ccr4 CCR4-Not complex 3'-5'-exoribonuclease subunit Ccr4 in Neurospora crassa

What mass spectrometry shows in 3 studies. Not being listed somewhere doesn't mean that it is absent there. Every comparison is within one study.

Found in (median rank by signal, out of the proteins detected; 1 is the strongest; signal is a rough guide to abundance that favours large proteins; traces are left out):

- mycelium	rank 1100 of 3600 (1 study)
- conidia	rank 1400 of 3600 (1 study)
- cultured cells	rank 1400 of 3200 (2 studies)